Title: hup DNA-binding protein HU, Helicobacter pylori

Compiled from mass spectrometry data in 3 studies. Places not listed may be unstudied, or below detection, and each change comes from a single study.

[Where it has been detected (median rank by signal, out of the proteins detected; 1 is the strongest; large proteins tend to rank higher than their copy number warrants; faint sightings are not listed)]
  cultured cells [#25 of 1100 (3 studies, 19 to 180)]

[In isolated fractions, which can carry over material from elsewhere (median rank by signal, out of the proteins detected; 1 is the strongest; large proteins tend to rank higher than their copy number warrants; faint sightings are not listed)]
  cultured cells, shaving supernatant [#45 of 800 (1 study)]

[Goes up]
  trypsin shaving vs no trypsin, 30 min, PFA-fixed cells — shaving supernatant of live Helicobacter pylori strain J99 cells — 1.9x (n=4)

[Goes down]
  trypsin shaving vs no trypsin, 10 min, unfixed cells — shaving supernatant of live Helicobacter pylori strain J99 cells — 1.8x (n=4)
  trypsin shaving vs no trypsin, 30 min, unfixed cells — shaving supernatant of live Helicobacter pylori strain J99 cells — 1.5x (n=4)